== Cricetulus griseus Ahsa1 – Activator of 90 kDa heat shock protein ATPase homolog 1 ==

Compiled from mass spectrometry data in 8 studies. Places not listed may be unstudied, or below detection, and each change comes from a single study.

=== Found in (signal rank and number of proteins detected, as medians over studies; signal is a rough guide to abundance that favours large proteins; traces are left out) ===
CHO-K1 cells: rank 320 of 3700 (4 studies, 120 to 600)
V79 cells: rank 360 of 2200 (1 study)
CHO cells: rank 420 of 1100 (1 study)
CHO-K1GS cells: rank 870 of 4700 (1 study)

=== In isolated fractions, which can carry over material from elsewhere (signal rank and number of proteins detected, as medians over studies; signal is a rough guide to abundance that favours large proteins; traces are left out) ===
CHO cells, culture medium: rank 330 of 1400 (1 study)

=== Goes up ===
late death phase vs logarithmic phase, in CHO-K1 suspension cells from bioreactor cultures: 7.1x (n=2)